Title: Bem46 (Bem46) in Drosophila melanogaster [O76462]

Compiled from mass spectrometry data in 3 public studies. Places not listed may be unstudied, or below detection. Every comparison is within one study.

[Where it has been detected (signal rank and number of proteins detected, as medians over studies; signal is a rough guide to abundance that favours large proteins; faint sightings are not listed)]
- prepupa	#1300 of 6900 (1 study)
- testis	#3900 of 5700 (1 study)

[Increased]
- P. entomophila infection (16 h) vs uninfected [dissected guts of adult female Drosophila melanogaster]: 2.2× (n=5)